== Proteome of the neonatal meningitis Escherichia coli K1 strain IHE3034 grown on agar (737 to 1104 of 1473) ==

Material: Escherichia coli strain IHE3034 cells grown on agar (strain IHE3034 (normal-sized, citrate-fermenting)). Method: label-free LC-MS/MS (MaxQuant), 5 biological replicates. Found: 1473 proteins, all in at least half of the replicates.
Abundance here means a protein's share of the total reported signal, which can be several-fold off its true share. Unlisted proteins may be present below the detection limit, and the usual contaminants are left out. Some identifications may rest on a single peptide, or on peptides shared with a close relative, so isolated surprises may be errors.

rank,gene,name,abundance (ppm)
737,ompW,Outer membrane protein W,120
738,trmL,tRNA (cytidine(34)-2-O)-methyltransferase,120
739,argE_2,Acetylornithine deacetylase,120
740,ilvI,Acetolactate synthase,120
741,erpA,Iron-sulfur cluster insertion protein ErpA,120
742,glyS,Glycine--tRNA ligase beta subunit,120
743,ybbN,Thioredoxin domain-containing protein,120
744,aroG,Phospho-2-dehydro-3-deoxyheptonate aldolase,120
745,ybaB,Nucleoid-associated protein YbaB,120
746,pheT,Phenylalanine--tRNA ligase beta subunit,120
747,tdcE,Formate acetyltransferase,120
748,cysM,Cysteine synthase,120
749,ydhQ,Pertactin central region domain-containing protein,120
750,yjaG,Uncharacterized protein YjaG,120
751,pdxA,4-hydroxythreonine-4-phosphate dehydrogenase,120
752,ygaD,Nicotinamide-nucleotide amidohydrolase PncC,120
753,lexA,LexA repressor,120
754,kpsD,Polysialic acid transport protein KpsD,120
755,ycjG,Dipeptide epimerase,120
756,speA,Biosynthetic arginine decarboxylase,120
757,napA,Periplasmic nitrate reductase,120
758,bolA,DNA-binding transcriptional regulator BolA,120
759,dnaN,DNA polymerase III subunit beta,120
760,sspB,Stringent starvation protein B,110
761,ndpA,Nucleoid-associated protein YejK,110
762,pqqL,Membrane-associated peptidase,110
763,ybhB,Kinase inhibitor,110
764,recA,Protein RecA,110
765,tgt,Queuine tRNA-ribosyltransferase,110
766,gph,Phosphoglycolate phosphatase,110
767,astB,N-succinylarginine dihydrolase,110
768,mak,Manno(Fructo)kinase,110
769,zipA,Cell division protein ZipA homolog,110
770,proA,Gamma-glutamyl phosphate reductase,110
771,ybgI,Putative GTP cyclohydrolase 1 type 2,110
772,dadA,D-amino acid dehydrogenase,110
773,b1680,Cysteine desulfurase,110
774,pntB,NAD(P) transhydrogenase subunit beta,110
775,yfeY,Putative lipoprotein,110
776,yggG,Peptidase,110
777,tldD,Metalloprotease TldD,110
778,pntA,NAD(P) transhydrogenase subunit alpha,110
779,lipA,Lipoyl synthase,110
780,rpsC,30S ribosomal protein S3,110
781,fldB,Flavodoxin,110
782,rlmM,Ribosomal RNA large subunit methyltransferase M,100
783,infB,Translation initiation factor IF-2,100
784,qorB,,100
785,yhiI,HlyD family secretion protein,100
786,fdoG,"Formate dehydrogenase-O, large subunit",100
787,ytfB,Cell envelope opacity-associated protein,100
788,frmB,S-formylglutathione hydrolase FrmB,100
789,rsmE,Ribosomal RNA small subunit methyltransferase E,100
790,ydcH,DUF465 domain-containing protein,100
791,yggH,tRNA (guanine-N(7)-)-methyltransferase,100
792,rplB,50S ribosomal protein L2,100
793,potF,Putrescine-binding periplasmic protein,100
794,fadR,Fatty acid metabolism regulator protein,100
795,bioH,Pimeloyl-[acyl-carrier protein] methyl ester esterase,100
796,ydgA,GTP-binding protein,100
797,sbcB,Exodeoxyribonuclease I,100
798,avtA,,100
799,thrB,Homoserine kinase,100
800,hflC,Modulator of FtsH protease HflC,100
801,prmA,Ribosomal protein L11 methyltransferase,100
802,nikA,Nickel transporter subunit periplasmic-binding component of ABC superfamily,100
803,metH,Methionine synthase,100
804,nudF,ADP-ribose pyrophosphatase,100
805,rimM,Ribosome maturation factor RimM,100
806,nuoI,NADH-quinone oxidoreductase subunit I,100
807,mioC,Protein MioC,99
808,ycfP,UPF0227 protein YcfP,99
809,yacL,UPF0231 protein YacL,99
810,rlmI,Ribosomal RNA large subunit methyltransferase I,99
811,dusA,tRNA-dihydrouridine synthase,98
812,nagB,Glucosamine-6-phosphate deaminase,97
813,lysC,Aspartokinase,97
814,dsbC,Thiol:disulfide interchange protein,97
815,ybgJ,Hydrolase subunit,97
816,nikR,Nickel-responsive regulator,96
817,ycfH,DNase,96
818,ECIAI39_4038,Cell division protein (Chromosome partitioning ATPase),95
819,yqjG,S-transferase,94
820,yajL,protein deglycase,94
821,rpoD,RNA polymerase sigma factor RpoD,94
822,gloB,Hydroxyacylglutathione hydrolase,93
823,tesA,,93
824,actP,Cation/acetate symporter ActP,93
825,ilvE,Branched-chain-amino-acid aminotransferase,92
826,yadB,Glutamyl-Q tRNA(Asp) synthetase,92
827,ftsH,ATP-dependent zinc metalloprotease FtsH,92
828,fadD,Long-chain-fatty-acid--CoA ligase,92
829,ibaG,Acid stress protein IbaG,92
830,gmk,Guanylate kinase,90
831,ibpA,Small heat shock protein IbpA,90
832,miaB,tRNA-2-methylthio-N(6)-dimethylallyladenosine synthase,90
833,murB,UDP-N-acetylenolpyruvoylglucosamine reductase,89
834,cspA,Cold shock protein 7.4,89
835,diaA,DnaA initiator-associating protein DiaA,89
836,fdx,2Fe-2S ferredoxin,89
837,yedX,5-hydroxyisourate hydrolase,89
838,znuA,High-affinity zinc uptake system protein ZnuA,89
839,rof,Protein rof,89
840,thiL,Thiamine-monophosphate kinase,89
841,pdxH,Pyridoxine/pyridoxamine 5-phosphate oxidase,88
842,lysA,Diaminopimelate decarboxylase,87
843,rpoE,RNA polymerase sigma factor,87
844,coaD,Phosphopantetheine adenylyltransferase,87
845,hslU,ATP-dependent protease ATPase subunit HslU,86
846,rsgA,Putative ribosome biogenesis GTPase RsgA,86
847,yliB,Glutathione-binding protein GsiB,86
848,allR,HTH-type transcriptional repressor AllR,86
849,cyoB,,85
850,yhbY,RNA-binding protein YhbY,85
851,yjeE,tRNA threonylcarbamoyladenosine biosynthesis protein TsaE,85
852,rluD,Pseudouridine synthase,85
853,metE,5-methyltetrahydropteroyltriglutamate--homocysteine methyltransferase,84
854,fucR,L-fucose operon activator,84
855,hisE,Histidine biosynthesis bifunctional protein HisIE,84
856,cysI,Sulfite reductase [NADPH] hemoprotein beta-component,84
857,oppD,Oligopeptide transporter subunit ATP-binding component of ABC superfamily,84
858,ybaD,Transcriptional repressor NrdR,83
859,yeaZ,tRNA threonylcarbamoyladenosine biosynthesis protein TsaB,83
860,cpxP,Periplasmic protein CpxP,83
861,entF,Enterobactin synthase component F,83
862,tbpA,Thiamine-binding periplasmic protein,83
863,htpX,Protease HtpX,83
864,ybjI,Phosphatase,82
865,ispG,4-hydroxy-3-methylbut-2-en-1-yl diphosphate synthase (flavodoxin),82
866,ade,Adenine deaminase,82
867,yiaD,Probable lipoprotein YiaD,82
868,yegP,UPF0339 protein YegP,82
869,trxC,Thioredoxin,82
870,manX,PTS system mannose-specific EIIAB component,82
871,hemX,Uroporphyrinogen III methylase,81
872,ilvC,Ketol-acid reductoisomerase,81
873,gdhA,Glutamate dehydrogenase,81
874,ybgF,Cell division coordinator CpoB,81
875,yjiA,GTPase,80
876,dppD,ABC-type dipeptide transporter,80
877,yeaY,Lipoprotein,80
878,rnr,Ribonuclease R,80
879,nanA,N-acetylneuraminate lyase,79
880,polA,DNA polymerase I,79
881,yfcE,Phosphoesterase,79
882,yjbR,,79
883,rffE,UDP-N-acetylglucosamine 2-epimerase,78
884,kdsC,3-deoxy-D-manno-octulosonate 8-phosphate phosphatase KdsC,78
885,guaB,Inosine-5-monophosphate dehydrogenase,78
886,gudD,Glucarate dehydratase,78
887,cueO,Multicopper oxidase CueO,77
888,yhfA,OsmC family protein,77
889,gyrA,DNA gyrase subunit A,77
890,yjbQ,Thiamin phosphate synthase,77
891,yecG,Universal stress protein,77
892,glgC,Glucose-1-phosphate adenylyltransferase,77
893,neuA,N-acylneuraminate cytidylyltransferase,77
894,degQ,peptidase Do,77
895,truB,tRNA pseudouridine synthase B,76
896,ubiE,Ubiquinone/menaquinone biosynthesis C-methyltransferase UbiE,76
897,queC,7-cyano-7-deazaguanine synthase,76
898,entC,Isochorismate synthase EntC,76
899,rsmH,Ribosomal RNA small subunit methyltransferase H,75
900,phnA,,75
901,sseB,"Rhodanase-like enzyme, sulfur transfer from thiosulfate",75
902,ilvN,Acetolactate synthase isozyme 1 small subunit,75
903,yacF,Cell division protein ZapD,75
904,yiiQ,Periplasmic protein,74
905,ptsN,Nitrogen regulatory protein,74
906,btuE,Glutathione peroxidase,74
907,narP,Nitrate/nitrite response regulator protein NarP,73
908,ydcF,DUF218 domain-containing protein,73
909,dacA,serine-type D-Ala-D-Ala carboxypeptidase,73
910,pepA,Probable cytosol aminopeptidase,72
911,yqjD,DUF883 domain-containing protein,72
912,ECS88_0295,Xaa-Pro dipeptidyl-peptidase-like domain-containing protein,72
913,leuB,3-isopropylmalate dehydrogenase,72
914,rffA,"dTDP-4-amino-4,6-dideoxygalactose transaminase",72
915,rodZ,Cytoskeleton protein RodZ,71
916,glnA,Glutamine synthetase,71
917,dacC,serine-type D-Ala-D-Ala carboxypeptidase,71
918,rplP,50S ribosomal protein L16,70
919,rrmA,23S rRNA m1G745 methyltransferase,70
920,D3C88_33065,NAD(P)/FAD-dependent oxidoreductase,69
921,yedY,Sulfoxide reductase catalytic subunit YedY,69
922,ECS88_1355,Ybl58,68
923,csrA,Carbon storage regulator,68
924,lpxA,Acyl-[acyl-carrier-protein]--UDP-N-acetylglucosamine O-acyltransferase,68
925,glpR_1,DNA-binding transcriptional repressor GlpR,68
926,yheO,DNA-binding transcriptional regulator,67
927,yieH,Hydrolase,66
928,recR,Recombination protein RecR,66
929,ansA,L-asparaginase 1,66
930,prc,Tail-specific protease,66
931,nagD,Ribonucleotide monophosphatase NagD,66
932,sufI,Cell division protein FtsP,65
933,ybiT,Probable ATP-binding protein YbiT,65
934,nsrR,HTH-type transcriptional repressor NsrR,65
935,yihD,Protein YihD,65
936,cirA,Catecholate siderophore receptor CirA,64
937,osmB,Glycine zipper 2TM domain,64
938,yfjF,UPF0125 protein yfjF,64
939,coaA,Pantothenate kinase,64
940,tolC,Outer membrane protein TolC,64
941,cydA,Cytochrome BD oxidase subunit I,64
942,pyrB,Aspartate carbamoyltransferase,64
943,trpC,Multifunctional fusion protein,64
944,ygdH,Pyrimidine/purine nucleotide 5'-monophosphate nucleosidase,64
945,yeiE,,63
946,chbB,"PTS system N,N'-diacetylchitobiose-specific EIIB component",63
947,accD,Acetyl-coenzyme A carboxylase carboxyl transferase subunit beta,63
948,ydjY,4Fe-4S ferredoxin-type domain-containing protein,63
949,dnaJ,Chaperone protein DnaJ,63
950,ribB,"3,4-dihydroxy-2-butanone 4-phosphate synthase",63
951,miaA,tRNA dimethylallyltransferase,62
952,uxaB,Altronate oxidoreductase,62
953,nlpE,Lipoprotein involved with copper homeostasis and adhesion,62
954,nanR,Transcriptional regulator NanR,61
955,sgbH,3-dehydro-L-gulonate-6-phosphate decarboxylase,61
956,ECS88_2895,Uncharacterized protein,60
957,ybtU,Yersiniabactin biosynthetic protein,60
958,rffG,"dTDP-glucose 4,6-dehydratase",60
959,ygjR,,60
960,menC,o-succinylbenzoate synthase,60
961,smpB,SsrA-binding protein,60
962,mntR,Transcriptional regulator MntR,60
963,damX,Cell division protein DamX,59
964,pyrH,Uridylate kinase,59
965,yibL,Uncharacterized protein YibL,59
966,menF,Isochorismate synthase MenF,58
967,yciN,Protein YciN,58
968,minC,Probable septum site-determining protein MinC,58
969,ybiV,Type II HAD phosphatase,58
970,fumB,Fumarate hydratase class I,57
971,b1134,Phosphatase NudJ,57
972,ECS88_0298,Aldo-keto reductase,57
973,psd,Phosphatidylserine decarboxylase proenzyme,57
974,rnb,Exoribonuclease 2,56
975,rplT,50S ribosomal protein L20,56
976,dtd,D-aminoacyl-tRNA deacylase,56
977,waaF,Lipopolysaccharide heptosyltransferase 2,56
978,glgX,Glycogen debranching enzyme,56
979,purM,Phosphoribosylformylglycinamidine cyclo-ligase,56
980,atpE,ATP synthase subunit c,55
981,rfbC,,55
982,yeaO,DUF488 domain-containing protein,55
983,yecM,Metal-binding enzyme,55
984,yccK,Sulfurtransferase,54
985,nagA,N-acetylglucosamine-6-phosphate deacetylase,54
986,speG,Spermidine N(1)-acetyltransferase,54
987,sbmC,DNA gyrase inhibitor,54
988,spy,Periplasmic chaperone Spy,54
989,rcsF,Outer membrane lipoprotein RcsF,54
990,zur,Zinc uptake regulation protein,54
991,hemD,Uroporphyrinogen-III synthase,53
992,fucA_2,L-fuculose phosphate aldolase,53
993,lolD,Lipoprotein-releasing system ATP-binding protein LolD,53
994,tabA_2,DUF386 domain-containing protein,53
995,ampD,"1,6-anhydro-N-acetylmuramyl-L-alanine amidase AmpD",53
996,nanK,N-acetylmannosamine kinase,53
997,sitA,,53
998,yfcF,Enzyme,52
999,hscA,Chaperone protein HscA,52
1000,cstA,Carbon starvation protein,52
1001,ecfG,Uncharacterized protein YgiM,52
1002,yicC,Putative alpha helix protein,52
1003,yiaO,Transporter,51
1004,yhhW,"Quercetin 2,3-dioxygenase",51
1005,purB,Adenylosuccinate lyase,51
1006,ygiF,Adenylate cyclase,51
1007,ECS88_2008,Mannosyl-3-phosphoglycerate phosphatase,51
1008,allB,Allantoinase,50
1009,oppF,Oligopeptide transporter subunit ATP-binding component of ABC superfamily,50
1010,gst,Glutathionine S-transferase,49
1011,ispH,4-hydroxy-3-methylbut-2-enyl diphosphate reductase,49
1012,eutM,Bacterial microcompartment shell protein EutM,49
1013,epd,D-erythrose-4-phosphate dehydrogenase,49
1014,gutQ,Arabinose 5-phosphate isomerase,49
1015,dgoR,D-galactonate catabolism operon transcriptional repressor,48
1016,ugpQ,"Glycerophosphodiester phosphodiesterase, cytosolic",48
1017,cdh,CDP-diacylglycerol pyrophosphatase,48
1018,pabC,,48
1019,rfaE,Bifunctional protein HldE,48
1020,yjbJ,UPF0337 protein YjbJ,48
1021,yejA,Oligopeptide transporter subunit periplasmic-binding component of ABC superfamily transporter,48
1022,cpdA,"3,5-cyclic adenosine monophosphate phosphodiesterase CpdA",48
1023,yhdE,Maf-like protein YceF,48
1024,ycaO,YcaO domain-containing protein,48
1025,corC,Magnesium and cobalt efflux protein CorC,48
1026,rnc,Ribonuclease 3,47
1027,galR,HTH-type transcriptional regulator GalR,47
1028,sbp,Sulfate-binding protein,47
1029,folE,GTP cyclohydrolase 1,47
1030,yahK,"Oxidoreductase, Zn-dependent and NAD(P)-binding",47
1031,cII,Repressor protein CII,47
1032,pcm,Protein-L-isoaspartate O-methyltransferase,47
1033,aroL,Shikimate kinase 2,47
1034,ybeD,UPF0250 protein YbeD,47
1035,elaA,Protein ElaA,47
1036,pdxK,Pyridoxine kinase,46
1037,araF,L-arabinose-binding periplasmic protein,46
1038,yhbN,Lipopolysaccharide export system protein LptA,46
1039,iscA,Iron-binding protein IscA,46
1040,glpR_2,DNA-binding transcriptional regulator YciT,46
1041,ymfK,Repressor protein phage e14 e14 prophage,45
1042,sodC,Superoxide dismutase,45
1043,glmM,Phosphoglucosamine mutase,45
1044,yaiL,Nucleoprotein/polynucleotide-associated enzyme,45
1045,ygdI,,45
1046,talA,Transaldolase,45
1047,syd,Protein Syd,45
1048,ypfJ,Neutral zinc metallopeptidase,44
1049,holC,DNA polymerase III chi subunit,44
1050,gnsA,Gns,44
1051,baeR,Transcriptional regulatory protein BaeR,44
1052,ECS88_1384,Lipoprotein,44
1053,sdhC,Succinate dehydrogenase cytochrome b556 subunit,43
1054,moaE,Molybdopterin synthase catalytic subunit,43
1055,murI,Glutamate racemase,43
1056,ubiG,Ubiquinone biosynthesis O-methyltransferase,43
1057,ymdB,O-acetyl-ADP-ribose deacetylase,43
1058,D3C88_20585,LexA family transcriptional regulator,43
1059,yeaE,Oxidoreductase,43
1060,hybC,hydrogenase (acceptor),42
1061,eutL,Bacterial microcompartment shell protein EutL,42
1062,topA,DNA topoisomerase 1,42
1063,queA,S-adenosylmethionine:tRNA ribosyltransferase-isomerase,42
1064,ygiW,Protein YgiW,42
1065,nrdA,Ribonucleoside-diphosphate reductase,42
1066,mobA,Molybdenum cofactor guanylyltransferase,42
1067,asnB,asparagine synthase (glutamine-hydrolyzing),42
1068,yfiH,Laccase domain protein,42
1069,ybhK,Putative gluconeogenesis factor,42
1070,amn,AMP nucleosidase,41
1071,ycbG,Macrodomain Ter protein,41
1072,mnmE,tRNA modification GTPase MnmE,41
1073,yhcH,,41
1074,nagC,Transcriptional regulator,41
1075,fadL,Long-chain fatty acid transport protein,40
1076,yafV,Omega-amidase YafV,40
1077,yjcH,DUF485 domain-containing protein,40
1078,modE,,40
1079,pdeL,cyclic-guanylate-specific phosphodiesterase,39
1080,ppsR,Phosphoenolpyruvate synthase regulatory protein,39
1081,rbn_2,Ribonuclease BN,39
1082,yedQ,diguanylate cyclase,38
1083,glmU,Bifunctional protein GlmU,38
1084,nfo,Probable endonuclease 4,38
1085,malY,cysteine-S-conjugate beta-lyase,38
1086,putP,Sodium/proline symporter,38
1087,hisB,Histidine biosynthesis bifunctional protein HisB,37
1088,yajD,Putative HNH nuclease YajD,37
1089,mreB,Cell shape-determining protein MreB,37
1090,eptB,Kdo(2)-lipid A phosphoethanolamine 7''-transferase,37
1091,ycfC,High frequency lysogenization protein HflD,37
1092,glgA,Glycogen synthase,37
1093,lepA,Elongation factor 4,37
1094,nlpI,Lipoprotein NlpI,37
1095,prmB,50S ribosomal protein L3 glutamine methyltransferase,37
1096,murQ,N-acetylmuramic acid 6-phosphate etherase,37
1097,yneI,Aldehyde dehydrogenase,36
1098,hisP,ATP-binding component of histidine transport,36
1099,ECS88_0596,Exported protein putative protease,36
1100,lepB,Signal peptidase I,36
1101,apaG,Protein ApaG,36
1102,artP,Arginine transport ATP-binding protein ArtP,36
1103,panB,3-methyl-2-oxobutanoate hydroxymethyltransferase,36
1104,ybbL,,36